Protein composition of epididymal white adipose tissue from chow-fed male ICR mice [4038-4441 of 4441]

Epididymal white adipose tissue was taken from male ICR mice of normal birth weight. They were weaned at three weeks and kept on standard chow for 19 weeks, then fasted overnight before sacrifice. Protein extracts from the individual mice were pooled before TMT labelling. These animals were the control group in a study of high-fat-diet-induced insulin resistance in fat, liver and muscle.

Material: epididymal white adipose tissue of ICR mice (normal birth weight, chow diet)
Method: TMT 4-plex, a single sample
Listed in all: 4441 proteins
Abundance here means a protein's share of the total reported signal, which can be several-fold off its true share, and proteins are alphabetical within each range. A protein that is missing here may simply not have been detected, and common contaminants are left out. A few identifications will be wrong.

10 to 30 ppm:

| gene | accession | name |
| --- | --- | --- |
| Abcc3 | B2RX12 | ATP-binding cassette sub-family C member 3 |
| Acsbg1 | Q99PU5 | Long-chain-fatty-acid--CoA ligase ACSBG1 |
| Adgre5 | Q9Z0M6 | Adhesion G protein-coupled receptor E5 |
| Akap1 | O08715 | A-kinase anchor protein 1, mitochondrial |
| Akap13 | E9Q394 | A-kinase anchor protein 13 |
| Alg1 | Q921Q3 | Chitobiosyldiphosphodolichol beta-mannosyltransferase |
| Amdhd1 | Q9DBA8 | Probable imidazolonepropionase |
| Ankrd17 | Q99NH0 | Ankyrin repeat domain-containing protein 17 |
| Ankrd49 | Q8VE42 | Ankyrin repeat domain-containing protein 49 |
| Anp32b | Q9EST5 | Acidic leucine-rich nuclear phosphoprotein 32 family member B |
| Anpep | P97449 | Aminopeptidase N |
| Apbb1ip | Q8R5A3 | Amyloid beta A4 precursor protein-binding family B member 1-interacting protein |
| Arhgap12 | Q8C0D4 | Rho GTPase-activating protein 12 |
| Arhgef10l | A2AWP8 | Rho guanine nucleotide exchange factor 10-like protein |
| Arid1b | E9Q4N7 | AT-rich interactive domain-containing protein 1B |
| Arsa | P50428 | Arylsulfatase A |
| Atp11c | Q9QZW0 | Phospholipid-transporting ATPase 11C |
| Bltp3b | A2RSJ4 | Bridge-like lipid transfer protein family member 3B |
| Brat1 | Q8C3R1 | Integrator complex assembly factor BRAT1 |
| Brd3/Brdt | Q8K2F0 | Bromodomain-containing protein 3 |
| C2cd2l | Q80X80 | Phospholipid transfer protein C2CD2L |
| Cdc23 | Q8BGZ4 | Cell division cycle protein 23 homolog |
| Cdc73 | Q8JZM7 | Parafibromin |
| Cdk14 | O35495 | Cyclin-dependent kinase 14 |
| Cdk4 | P30285 | Cyclin-dependent kinase 4 |
| Cetn2/Cetn1 | Q9R1K9 | Centrin-2 |
| Chchd2 | Q9D1L0 | Coiled-coil-helix-coiled-coil-helix domain-containing protein 2 |
| Chil3 | O35744 | Chitinase-like protein 3 |
| Clcn7 | O70496 | H(+)/Cl(-) exchange transporter 7 |
| Clec2d/Clec2g | Q91V08 | C-type lectin domain family 2 member D |
| Cpsf1 | Q9EPU4 | Cleavage and polyadenylation specificity factor subunit 1 |
| Crym | O54983 | Ketimine reductase mu-crystallin |
| Cyfip2 | Q5SQX6 | Cytoplasmic FMR1-interacting protein 2 |
| Dnajc2 | P54103 | DnaJ homolog subfamily C member 2 |
| Dok2 | O70469 | Docking protein 2 |
| Dolpp1 | Q9JMF7 | Dolichyldiphosphatase 1 |
| Dtna | Q9D2N4 | Dystrobrevin alpha |
| Eefsec | Q9JHW4 | Selenocysteine-specific elongation factor |
| Epb41l5 | Q8BGS1 | Band 4.1-like protein 5 |
| Eqtn | Q9D9V2 | Equatorin |
| Exoc6 | Q8R313 | Exocyst complex component 6 |
| F11r | O88792 | Junctional adhesion molecule A |
| Fads2 | Q9Z0R9 | Acyl-CoA 6-desaturase |
| Fmc1 | Q9CR13 | Protein FMC1 homolog |
| Fnbp1l | Q8K012 | Formin-binding protein 1-like |
| Ftmt | Q9D5H4 | Ferritin, mitochondrial |
| Fxr1 | Q61584 | RNA-binding protein FXR1 |
| Gcat | O88986 | 2-amino-3-ketobutyrate coenzyme A ligase, mitochondrial |
| Gid8 | Q9D7M1 | Glucose-induced degradation protein 8 homolog |
| Golga7 | Q91W53 | Golgin subfamily A member 7 |
| Gosr2 | O35166 | Golgi SNAP receptor complex member 2 |
| Gucy1a1 | Q9ERL9 | Guanylate cyclase soluble subunit alpha-1 |
| Gys2 | Q8VCB3 | Glycogen [starch] synthase, liver |
| H2-DMb1 | P35737 | Class II histocompatibility antigen, M beta 1 chain |
| Heatr3 | Q8BQM4 | HEAT repeat-containing protein 3 |
| Heph | Q9Z0Z4 | Hephaestin |
| Ifitm2 | Q99J93 | Interferon-induced transmembrane protein 2 |
| Isg15 | Q64339 | Ubiquitin-like protein ISG15 |
| Kif3b | Q61771 | Kinesin-like protein KIF3B |
| Kmt2a | P55200 | Histone-lysine N-methyltransferase 2A |
| Larp4b | Q6A0A2 | La-related protein 4B |
| Lcn9 | Q9D267 | Epididymal-specific lipocalin-9 |
| Lmtk2 | Q3TYD6 | Serine/threonine-protein kinase LMTK2 |
| Loxl2 | P58022 | Lysyl oxidase homolog 2 |
| Lrrc1 | Q80VQ1 | Leucine-rich repeat-containing protein 1 |
| Ly6g5c | Q8K1T5 | Lymphocyte antigen 6 complex locus protein G5c |
| Maged1 | Q9QYH6 | Melanoma-associated antigen D1 |
| Maip1 | Q8BHE8 | m-AAA protease-interacting protein 1, mitochondrial |
| Mocos | Q14CH1 | Molybdenum cofactor sulfurase |
| Mospd1 | Q8VEL0 | Motile sperm domain-containing protein 1 |
| Msto1 | Q2YDW2 | Protein misato homolog 1 |
| Mvd | Q99JF5 | Diphosphomevalonate decarboxylase |
| Naa25 | Q8BWZ3 | N-alpha-acetyltransferase 25, NatB auxiliary subunit |
| Ndufa4l2 | Q4FZG9 | NADH dehydrogenase [ubiquinone] 1 alpha subcomplex subunit 4-like 2 |
| Ndufaf1 | Q9CWX2 | Complex I intermediate-associated protein 30, mitochondrial |
| Nelfa | Q8BG30 | Negative elongation factor A |
| Nfkb1 | P25799 | Nuclear factor NF-kappa-B p105 subunit |
| Nmnat3 | Q99JR6 | Nicotinamide/nicotinic acid mononucleotide adenylyltransferase 3 |
| Nos3 | P70313 | Nitric oxide synthase 3 |
| Nrip2 | Q9JHR9 | Nuclear receptor-interacting protein 2 |
| Nudcd1 | Q6PIP5 | NudC domain-containing protein 1 |
| Nup133 | Q8R0G9 | Nuclear pore complex protein Nup133 |
| Oga | Q9EQQ9 | Protein O-GlcNAcase |
| Otulin | Q3UCV8 | Ubiquitin thioesterase otulin |
| Pank4 | Q80YV4 | 4'-phosphopantetheine phosphatase |
| Pcyox1l | Q8C7K6 | Prenylcysteine oxidase 1-like |
| Pde6d | O55057 | Retinal rod rhodopsin-sensitive cGMP 3',5'-cyclic phosphodiesterase subunit delta |
| Pex11b | Q9Z210 | Peroxisomal membrane protein 11B |
| Pik3cb | Q8BTI9 | Phosphatidylinositol 4,5-bisphosphate 3-kinase catalytic subunit beta isoform |
| Plxnd1 | Q3UH93 | Plexin-D1 |
| Pnmt | P40935 | Phenylethanolamine N-methyltransferase |
| Ppfia2/Ppfia3 | Q8BSS9 | Liprin-alpha-2 |
| Ppip5k1 | A2ARP1 | Inositol hexakisphosphate and diphosphoinositol-pentakisphosphate kinase 1 |
| Ppp2r5c | Q60996 | Serine/threonine-protein phosphatase 2A 56 kDa regulatory subunit gamma isoform |
| Ppp2r5e | Q61151 | Serine/threonine-protein phosphatase 2A 56 kDa regulatory subunit epsilon isoform |
| Ppwd1 | Q8CEC6 | Peptidylprolyl isomerase domain and WD repeat-containing protein 1 |
| Prkab2 | Q6PAM0 | 5'-AMP-activated protein kinase subunit beta-2 |
| Psmf1 | Q8BHL8 | Proteasome inhibitor PI31 subunit |
| Psmg1 | Q9JK23 | Proteasome assembly chaperone 1 |
| Pstpip2 | Q99M15 | Proline-serine-threonine phosphatase-interacting protein 2 |
| Ptcd3 | Q14C51 | Small ribosomal subunit protein mS39 |
| Qprt | Q91X91 | Nicotinate-nucleotide pyrophosphorylase [carboxylating] |
| Rab3il1 | Q8VDV3 | Guanine nucleotide exchange factor for Rab-3A |
| Raver1 | Q9CW46 | Ribonucleoprotein PTB-binding 1 |
| Ric8a | Q3TIR3 | Chaperone Ric-8A |
| Rint1 | Q8BZ36 | RAD50-interacting protein 1 |
| Rptor | Q8K4Q0 | Regulatory-associated protein of mTOR |
| Rufy1 | Q8BIJ7 | RUN and FYVE domain-containing protein 1 |
| Rwdd1 | Q9CQK7 | RWD domain-containing protein 1 |
| Sart1 | Q9Z315 | U4/U6.U5 tri-snRNP-associated protein 1 |
| Scyl3 | Q9DBQ7 | Protein-associating with the carboxyl-terminal domain of ezrin |
| Sdf2 | Q9DCT5 | Stromal cell-derived factor 2 |
| Selenot | P62342 | Thioredoxin reductase-like selenoprotein T |
| Sf3a2 | Q62203 | Splicing factor 3A subunit 2 |
| Sh3bp5l | Q99LH9 | SH3 domain-binding protein 5-like |
| Sik2 | Q8CFH6 | Serine/threonine-protein kinase SIK2 |
| Skap2 | Q3UND0 | Src kinase-associated phosphoprotein 2 |
| Slc25a42 | Q8R0Y8 | Mitochondrial coenzyme A transporter SLC25A42 |
| Slc25a51 | Q5HZI9 | Mitochondrial nicotinamide adenine dinucleotide transporter SLC25A51 |
| Smchd1 | Q6P5D8 | Structural maintenance of chromosomes flexible hinge domain-containing protein 1 |
| Snap47 | Q8R570 | Synaptosomal-associated protein 47 |
| Snta1 | Q61234 | Alpha-1-syntrophin |
| Soat1 | Q61263 | Sterol O-acyltransferase 1 |
| Spryd4 | Q91WK1 | SPRY domain-containing protein 4 |
| Spta1 | P08032 | Spectrin alpha chain, erythrocytic 1 |
| Srp14 | P16254 | Signal recognition particle 14 kDa protein |
| Srxn1 | Q9D975 | Sulfiredoxin-1 |
| Stap1 | Q9JM90 | Signal-transducing adaptor protein 1 |
| Stk26 | Q99JT2 | Serine/threonine-protein kinase 26 |
| Tbc1d2b | Q3U0J8 | TBC1 domain family member 2B |
| Tecpr1 | Q80VP0 | Tectonin beta-propeller repeat-containing protein 1 |
| Thoc1 | Q8R3N6 | THO complex subunit 1 |
| Tigar | Q8BZA9 | Fructose-2,6-bisphosphatase TIGAR |
| Tle3/Tle2/Tle1/… | Q08122 | Transducin-like enhancer protein 3 |
| Tmcc3 | Q8R310 | Transmembrane and coiled-coil domain protein 3 |
| Tmem175 | Q9CXY1 | Endosomal/lysosomal proton channel TMEM175 |
| Tmem230 | Q8CIB6 | Transmembrane protein 230 |
| Ttn | A2ASS6 | Titin |
| Tubb6 | Q922F4 | Tubulin beta-6 chain |
| Txndc16 | Q7TN22 | Thioredoxin domain-containing protein 16 |
| Ube2o | Q6ZPJ3 | (E3-independent) E2 ubiquitin-conjugating enzyme UBE2O |
| Unc119 | Q9Z2R6 | Protein unc-119 homolog A |
| Unc93b1 | Q8VCW4 | Protein unc-93 homolog B1 |
| Uqcc2 | Q9CQY6 | Ubiquinol-cytochrome c reductase complex assembly factor 2 |
| Usp10 | P52479 | Ubiquitin carboxyl-terminal hydrolase 10 |
| Vcam1 | P29533 | Vascular cell adhesion protein 1 |
| Vcpip1 | Q8CDG3 | Deubiquitinating protein VCPIP1 |
| Washc4 | Q3UMB9 | WASH complex subunit 4 |
| Wls | Q6DID7 | Protein wntless homolog |
| Yap1 | P46938 | Transcriptional coactivator YAP1 |
| Zc3h14 | Q8BJ05 | Zinc finger CCCH domain-containing protein 14 |
| Zc3h15 | Q3TIV5 | Zinc finger CCCH domain-containing protein 15 |
| Zcchc8 | Q9CYA6 | Zinc finger CCHC domain-containing protein 8 |
| Zyg11b | Q3UFS0 | Protein zyg-11 homolog B |

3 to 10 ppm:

| gene | protein id | description |
| --- | --- | --- |
| Aasdhppt | Q9CQF6 | L-aminoadipate-semialdehyde dehydrogenase-phosphopantetheinyl transferase |
| Abhd15 | Q5F2F2 | Protein ABHD15 |
| Abr | Q5SSL4 | Active breakpoint cluster region-related protein |
| Adam2 | Q60718 | Disintegrin and metalloproteinase domain-containing protein 2 |
| Ahctf1 | Q8CJF7 | Protein ELYS |
| Aktip | Q64362 | AKT-interacting protein |
| Aldh3b1 | Q80VQ0 | Aldehyde dehydrogenase family 3 member B1 |
| Aldh8a1 | Q8BH00 | 2-aminomuconic semialdehyde dehydrogenase |
| Alox15 | P39654 | Polyunsaturated fatty acid lipoxygenase ALOX15 |
| Anapc4 | Q91W96 | Anaphase-promoting complex subunit 4 |
| Ank2 | Q8C8R3 | Ankyrin-2 |
| Ankrd13a | Q80UP5 | Ankyrin repeat domain-containing protein 13A |
| Anp32a/Anp32c | O35381 | Acidic leucine-rich nuclear phosphoprotein 32 family member A |
| Anxa9 | Q9JHQ0 | Annexin A9 |
| Aox3 | G3X982 | Aldehyde oxidase 3 |
| Apobec1 | P51908 | C->U-editing enzyme APOBEC-1 |
| Arb2a | Q3TNH5 | Cotranscriptional regulator ARB2A |
| Arhgap10 | Q6Y5D8 | Rho GTPase-activating protein 10 |
| Arih2 | Q9Z1K6 | E3 ubiquitin-protein ligase ARIH2 |
| Arl6 | O88848 | ADP-ribosylation factor-like protein 6 |
| Armcx3 | Q8BHS6 | Armadillo repeat-containing X-linked protein 3 |
| Asap2 | Q7SIG6 | Arf-GAP with SH3 domain, ANK repeat and PH domain-containing protein 2 |
| Ascc1 | Q9D8Z1 | Activating signal cointegrator 1 complex subunit 1 |
| Atg4b | Q8BGE6 | Cysteine protease ATG4B |
| Atxn2 | O70305 | Ataxin-2 |
| B3galt6 | Q91Z92 | Beta-1,3-galactosyltransferase 6 |
| Bcas2 | Q9D287 | Pre-mRNA-splicing factor SPF27 |
| Bcas3 | Q8CCN5 | BCAS3 microtubule associated cell migration factor |
| Bckdk | O55028 | Branched-chain alpha-ketoacid dehydrogenase kinase |
| Bicd2 | Q921C5 | Protein bicaudal D homolog 2 |
| Bles03 | Q8VD62 | UPF0696 protein C11orf68 homolog |
| Ccar1 | Q8CH18 | Cell division cycle and apoptosis regulator protein 1 |
| Ccdc61 | Q3UJV1 | Centrosomal protein CCDC61 |
| Ccdc80 | Q8R2G6 | Coiled-coil domain-containing protein 80 |
| Cd302 | Q9DCG2 | CD302 antigen |
| Cep170 | Q6A065 | Centrosomal protein of 170 kDa |
| Chchd4 | Q8VEA4 | Mitochondrial intermembrane space import and assembly protein 40 |
| Chlsn | Q9CXL3 | Cholesin |
| Clic3 | Q9D7P7 | Chloride intracellular channel protein 3 |
| Cmpk2 | Q3U5Q7 | UMP-CMP kinase 2, mitochondrial |
| Cnpy4 | Q8BQ47 | Protein canopy homolog 4 |
| Cog5 | Q8C0L8 | Conserved oligomeric Golgi complex subunit 5 |
| Commd6 | Q3V4B5 | COMM domain-containing protein 6 |
| Commd7 | Q8BG94 | COMM domain-containing protein 7 |
| Commd9 | Q8K2Q0 | COMM domain-containing protein 9 |
| Cspg4 | Q8VHY0 | Chondroitin sulfate proteoglycan 4 |
| Cyp1b1 | Q64429 | Cytochrome P450 1B1 |
| Cyp7b1 | Q60991 | Cytochrome P450 7B1 |
| Cyth1/Cyth3/Cyth2 | Q9QX11 | Cytohesin-1 |
| Decr2 | Q9WV68 | Peroxisomal 2,4-dienoyl-CoA reductase [(3E)-enoyl-CoA-producing] |
| Dguok | Q9QX60 | Deoxyguanosine kinase, mitochondrial |
| Dhx32 | Q8BZS9 | Putative pre-mRNA-splicing factor ATP-dependent RNA helicase DHX32 |
| Dhx36 | Q8VHK9 | ATP-dependent DNA/RNA helicase DHX36 |
| Dop1b | Q3UHQ6 | Protein DOP1B |
| Dpf2 | Q61103 | Zinc finger protein ubi-d4 |
| Dph6 | Q9CQ28 | Diphthine--ammonia ligase |
| Dtx3l | Q3UIR3 | E3 ubiquitin-protein ligase DTX3L |
| Dynlrb1 | P62627 | Dynein light chain roadblock-type 1 |
| Ecsit | Q9QZH6 | Evolutionarily conserved signaling intermediate in Toll pathway, mitochondrial |
| Efemp2 | Q9WVJ9 | EGF-containing fibulin-like extracellular matrix protein 2 |
| Eml3 | Q8VC03 | Echinoderm microtubule-associated protein-like 3 |
| Ero1b | Q8R2E9 | ERO1-like protein beta |
| Exosc3 | Q7TQK4 | Exosome complex component RRP40 |
| Exosc9 | Q9JHI7 | Exosome complex component RRP45 |
| Fam177a1 | Q8BR63 | Protein FAM177A1 |
| Fars2 | Q99M01 | Phenylalanine--tRNA ligase, mitochondrial |
| Fbln2 | P37889 | Fibulin-2 |
| Fhip2a | Q8CDM8 | FHF complex subunit HOOK interacting protein 2A |
| Gcc2 | Q8CHG3 | GRIP and coiled-coil domain-containing protein 2 |
| Gdpd1 | Q9CRY7 | Lysophospholipase D GDPD1 |
| Gfpt2 | Q9Z2Z9 | Glutamine--fructose-6-phosphate aminotransferase [isomerizing] 2 |
| Gga3 | Q8BMI3 | ADP-ribosylation factor-binding protein GGA3 |
| Golga1 | Q9CW79 | Golgin subfamily A member 1 |
| Gsdme | Q9Z2D3 | Gasdermin-E |
| Gspt2 | Q149F3 | Eukaryotic peptide chain release factor GTP-binding subunit ERF3B |
| Hgsnat | Q3UDW8 | Heparan-alpha-glucosaminide N-acetyltransferase |
| Hpgds | Q9JHF7 | Hematopoietic prostaglandin D synthase |
| Hycc2 | Q8C729 | Hyccin 2 |
| Idnk | Q8R0J8 | Probable gluconokinase |
| Ift22 | Q9DAI2 | Intraflagellar transport protein 22 homolog |
| Ilkap | Q8R0F6 | Integrin-linked kinase-associated serine/threonine phosphatase 2C |
| Ints3 | Q7TPD0 | Integrator complex subunit 3 |
| Ints6 | Q6PCM2 | Integrator complex subunit 6 |
| Ipo4 | Q8VI75 | Importin-4 |
| Irak4 | Q8R4K2 | Interleukin-1 receptor-associated kinase 4 |
| Kcnab2 | P62482 | Voltage-gated potassium channel subunit beta-2 |
| Kif13a | Q9EQW7 | Kinesin-like protein KIF13A |
| Klc2 | O88448 | Kinesin light chain 2 |
| Klc3 | Q91W40 | Kinesin light chain 3 |
| Lamc3 | Q9R0B6 | Laminin subunit gamma-3 |
| Lgalsl | Q8VED9 | Galectin-related protein |
| Lmf2 | Q8C3X8 | Lipase maturation factor 2 |
| Lrch3 | Q8BVU0 | DISP complex protein LRCH3 |
| Lrch4 | Q921G6 | Leucine-rich repeat and calponin homology domain-containing protein 4 |
| Ltbp3 | Q61810 | Latent-transforming growth factor beta-binding protein 3 |
| Luc7l3 | Q5SUF2 | Luc7-like protein 3 |
| Man1b1 | A2AJ15 | Endoplasmic reticulum mannosyl-oligosaccharide 1,2-alpha-mannosidase |
| Man2a2 | Q8BRK9 | Alpha-mannosidase 2x |
| Map3k5 | O35099 | Mitogen-activated protein kinase kinase kinase 5 |
| Matn2 | O08746 | Matrilin-2 |
| Mcee | Q9D1I5 | Methylmalonyl-CoA epimerase, mitochondrial |
| Mcm6 | P97311 | DNA replication licensing factor MCM6 |
| Mid1ip1 | Q9CQ20 | Mid1-interacting protein 1 |
| Mindy3 | Q9CV28 | Ubiquitin carboxyl-terminal hydrolase MINDY-3 |
| Mipep | A6H611 | Mitochondrial intermediate peptidase |
| Mmp12 | P34960 | Macrophage metalloelastase |
| Mmp2 | P33434 | 72 kDa type IV collagenase |
| Mogat2 | Q80W94 | 2-acylglycerol O-acyltransferase 2 |
| Mpo | P11247 | Myeloperoxidase |
| Mrpl13 | Q9D1P0 | Large ribosomal subunit protein uL13m |
| Mrpl21 | Q9D1N9 | Large ribosomal subunit protein bL21m |
| Mrpl4 | Q9DCU6 | Large ribosomal subunit protein uL4m |
| Mrpl40 | Q9Z2Q5 | Large ribosomal subunit protein mL40 |
| Mrpl41 | Q9CQN7 | Large ribosomal subunit protein mL41 |
| Mrps30 | Q9D0G0 | Large ribosomal subunit protein mL65 |
| Mtr | A6H5Y3 | Methionine synthase |
| Myh10 | Q61879 | Myosin-10 |
| Myl11 | P97457 | Myosin regulatory light chain 11 |
| Nanp | Q9CPT3 | N-acylneuraminate-9-phosphatase |
| Nat10 | Q8K224 | RNA cytidine acetyltransferase |
| Nat2 | P50295 | Arylamine N-acetyltransferase 2 |
| Nckipsd | Q9ESJ4 | NCK-interacting protein with SH3 domain |
| Nelfcd | Q922L6 | Negative elongation factor D |
| Nes | Q6P5H2 | Nestin |
| Nhlrc3 | Q8CCH2 | NHL repeat-containing protein 3 |
| Nhp2 | Q9CRB2 | H/ACA ribonucleoprotein complex subunit 2 |
| Nop2 | Q922K7 | 28S rRNA (cytosine-C(5))-methyltransferase |
| Nrdc | Q8BHG1 | Nardilysin |
| Nt5c1b | Q91YE9 | Cytosolic 5'-nucleotidase 1B |
| Nt5c3b | Q3UFY7 | 7-methylguanosine phosphate-specific 5'-nucleotidase |
| Olfml3 | Q8BK62 | Olfactomedin-like protein 3 |
| Otud4 | B2RRE7 | OTU domain-containing protein 4 |
| P01878 | P01878 | Ig alpha chain C region |
| P4ha2 | Q60716 | Prolyl 4-hydroxylase subunit alpha-2 |
| Paip1 | Q8VE62 | Polyadenylate-binding protein-interacting protein 1 |
| Pdap1 | Q3UHX2 | 28 kDa heat- and acid-stable phosphoprotein |
| Pdp1 | Q3UV70 | [Pyruvate dehydrogenase [acetyl-transferring]]-phosphatase 1, mitochondrial |
| Pdpr | Q7TSQ8 | Pyruvate dehydrogenase phosphatase regulatory subunit, mitochondrial |
| Pi4kb | Q8BKC8 | Phosphatidylinositol 4-kinase beta |
| Pik3c2a | Q61194 | Phosphatidylinositol 4-phosphate 3-kinase C2 domain-containing subunit alpha |
| Pld4 | Q8BG07 | 5'-3' exonuclease PLD4 |
| Plekha1 | Q8BUL6 | Pleckstrin homology domain-containing family A member 1 |
| Plpp1 | Q61469 | Phospholipid phosphatase 1 |
| Polr2a | P08775 | DNA-directed RNA polymerase II subunit RPB1 |
| Ppp1r11 | Q8K1L5 | E3 ubiquitin-protein ligase PPP1R11 |
| Ppp1r37 | Q8BKR5 | Protein phosphatase 1 regulatory subunit 37 |
| Ppp1r8 | Q8R3G1 | Nuclear inhibitor of protein phosphatase 1 |
| Ppp6r2 | Q8R3Q2 | Serine/threonine-protein phosphatase 6 regulatory subunit 2 |
| Pptc7 | Q6NVE9 | Protein phosphatase PTC7 homolog |
| Prorsd1 | Q9D820 | Prolyl-tRNA synthetase associated domain-containing protein 1 |
| Prpsap2 | Q8R574 | Phosphoribosyl pyrophosphate synthase-associated protein 2 |
| Psme4 | Q5SSW2 | Proteasome activator complex subunit 4 |
| Pten | O08586 | Phosphatidylinositol 3,4,5-trisphosphate 3-phosphatase and dual-specificity protein phosphatase PTEN |
| Ptpn12 | P35831 | Tyrosine-protein phosphatase non-receptor type 12 |
| Ptprm | P28828 | Receptor-type tyrosine-protein phosphatase mu |
| Ptrhd1 | D3Z4S3 | Putative peptidyl-tRNA hydrolase PTRHD1 |
| Pwwp3b | Q4VA55 | PWWP domain-containing DNA repair factor 3B |
| Q6PIU9 | Q6PIU9 | Uncharacterized protein FLJ45252 homolog |
| Rab3ip | Q68EF0 | Rab-3A-interacting protein |
| Rab43 | Q8CG50 | Ras-related protein Rab-43 |
| Rabggtb | P53612 | Geranylgeranyl transferase type-2 subunit beta |
| Rabl6 | Q5U3K5 | Rab-like protein 6 |
| Ralbp1 | Q62172 | RalA-binding protein 1 |
| Ranbp9 | P69566 | Ran-binding protein 9 |
| Rars2 | Q3U186 | Probable arginine--tRNA ligase, mitochondrial |
| Rbm26 | Q6NZN0 | RNA-binding protein 26 |
| Rbsn | Q80Y56 | Rabenosyn-5 |
| Rcor1/Rcor3 | Q8CFE3 | REST corepressor 1 |
| Recql | Q9Z129 | ATP-dependent DNA helicase Q1 |
| Rmc1 | Q8VC42 | Regulator of MON1-CCZ1 complex |
| Rnf123 | Q5XPI3 | E3 ubiquitin-protein ligase RNF123 |
| Rnf14 | Q9JI90 | E3 ubiquitin-protein ligase RNF14 |
| Rprd2 | Q6NXI6 | Regulation of nuclear pre-mRNA domain-containing protein 2 |
| Rps6ka1 | P18653 | Ribosomal protein S6 kinase alpha-1 |
| Rps6kb2/Rps6kb1 | Q9Z1M4 | Ribosomal protein S6 kinase beta-2 |
| Rps7 | P62082 | Small ribosomal subunit protein eS7 |
| Rsph9 | Q9D9V4 | Radial spoke head protein 9 homolog |
| Ryr2 | E9Q401 | Ryanodine receptor 2 |
| Saal1 | Q9D2C2 | Protein SAAL1 |
| Samd9l | Q69Z37 | Sterile alpha motif domain-containing protein 9-like |
| Sars2 | Q9JJL8 | Serine--tRNA ligase, mitochondrial |
| Scrib | Q80U72 | Protein scribble homolog |
| Sdr39u1 | Q5M8N4 | Epimerase family protein SDR39U1 |
| Serinc1 | Q9QZI8 | Serine incorporator 1 |
| Shpk | Q9D5J6 | Sedoheptulokinase |
| Sin3a | Q60520 | Paired amphipathic helix protein Sin3a |
| Sirt5 | Q8K2C6 | NAD-dependent protein deacylase sirtuin-5, mitochondrial |
| Smap2 | Q7TN29 | Stromal membrane-associated protein 2 |
| Smpd1 | Q04519 | Sphingomyelin phosphodiesterase |
| Snrpa | Q62189 | U1 small nuclear ribonucleoprotein A |
| Snx7 | Q9CY18 | Sorting nexin-7 |
| Son | Q9QX47 | Protein SON |
| Sp100/Csprs | O35892 | Nuclear autoantigen Sp-100 |
| Spa17 | Q62252 | Sperm surface protein Sp17 |
| Sparcl1 | P70663 | SPARC-like protein 1 |
| Spast | Q9QYY8 | Spastin |
| Srd5a3 | Q9WUP4 | Polyprenal reductase |
| Stag2 | O35638 | Cohesin subunit SA-2 |
| Stambp | Q9CQ26 | STAM-binding protein |
| Strip1 | Q8C079 | Striatin-interacting protein 1 |
| Syne1 | Q6ZWR6 | Nesprin-1 |
| Tango2 | P54797 | Transport and Golgi organization 2 homolog |
| Taok1 | Q5F2E8 | Serine/threonine-protein kinase TAO1 |
| Tatdn3 | Q3U1C6 | Putative deoxyribonuclease TATDN3 |
| Tbxas1 | P36423 | Thromboxane-A synthase |
| Tekt1 | Q9DAJ2 | Tektin-1 |
| Tex2 | Q6ZPJ0 | Testis-expressed protein 2 |
| Tmem115 | Q9WUH1 | Transmembrane protein 115 |
| Tmem201 | A2A8U2 | Transmembrane protein 201 |
| Tmem87a | Q8BXN9 | Transmembrane protein 87A |
| Tns3 | Q5SSZ5 | Tensin-3 |
| Top1 | Q04750 | DNA topoisomerase 1 |
| Trappc1 | Q5NCF2 | Trafficking protein particle complex subunit 1 |
| Trappc10 | Q3TLI0 | Trafficking protein particle complex subunit 10 |
| Tsc2 | Q61037 | Tuberin |
| Tsen15 | Q8R3W5 | tRNA-splicing endonuclease subunit Sen15 |
| Tssk1b | Q61241 | Testis-specific serine/threonine-protein kinase 1 |
| Tubgcp3 | P58854 | Gamma-tubulin complex component 3 |
| Txnrd3 | Q99MD6 | Thioredoxin reductase 3 |
| Ubap1 | Q8BH48 | Ubiquitin-associated protein 1 |
| Ube2f | Q9CY34 | NEDD8-conjugating enzyme UBE2F |
| Ube2g2 | P60605 | Ubiquitin-conjugating enzyme E2 G2 |
| Ube2h | P62257 | Ubiquitin-conjugating enzyme E2 H |
| Ubqln4 | Q99NB8 | Ubiquilin-4 |
| Ubtd1 | Q91WB7 | Ubiquitin domain-containing protein 1 |
| Ubtf | P25976 | Nucleolar transcription factor 1 |
| Uchl1 | Q9R0P9 | Ubiquitin carboxyl-terminal hydrolase isozyme L1 |
| Usp46/Usp12 | P62069 | Ubiquitin carboxyl-terminal hydrolase 46 |
| Vnn3 | Q9QZ25 | Vascular non-inflammatory molecule 3 |
| Wasl | Q91YD9 | Actin nucleation-promoting factor WASL |
| Wdr12 | Q9JJA4 | Ribosome biogenesis protein WDR12 |
| Wdr45b | Q9CR39 | WD repeat domain phosphoinositide-interacting protein 3 |
| Wwox | Q91WL8 | WW domain-containing oxidoreductase |
| Xrcc5 | P27641 | X-ray repair cross-complementing protein 5 |
| Zc3h4 | Q6ZPZ3 | Zinc finger CCCH domain-containing protein 4 |

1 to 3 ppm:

| symbol | protein id | description |
| --- | --- | --- |
| Abhd4 | Q8VD66 | (Lyso)-N-acylphosphatidylethanolamine lipase |
| Alox5ap | P30355 | Arachidonate 5-lipoxygenase-activating protein |
| Ap4e1 | Q80V94 | AP-4 complex subunit epsilon-1 |
| Malt1 | Q2TBA3 | Mucosa-associated lymphoid tissue lymphoma translocation protein 1 homolog |
| Map7d1 | A2AJI0 | MAP7 domain-containing protein 1 |
| Mrpl10 | Q3TBW2 | Large ribosomal subunit protein uL10m |
| Nup188 | Q6ZQH8 | Nucleoporin NUP188 |
| Pde8a | O88502 | High affinity cAMP-specific and IBMX-insensitive 3',5'-cyclic phosphodiesterase 8A |
| Pgs1 | Q8BHF7 | CDP-diacylglycerol--glycerol-3-phosphate 3-phosphatidyltransferase, mitochondrial |
| Praf2 | Q9JIG8 | PRA1 family protein 2 |
| Rab7b | Q8VEA8 | Ras-related protein Rab-7b |
| Smg1 | Q8BKX6 | Serine/threonine-protein kinase SMG1 |
| Smpd4 | Q6ZPR5 | Sphingomyelin phosphodiesterase 4 |
| Tmem263 | Q9DAM7 | Transmembrane protein 263 |
| Was | P70315 | Actin nucleation-promoting factor WAS |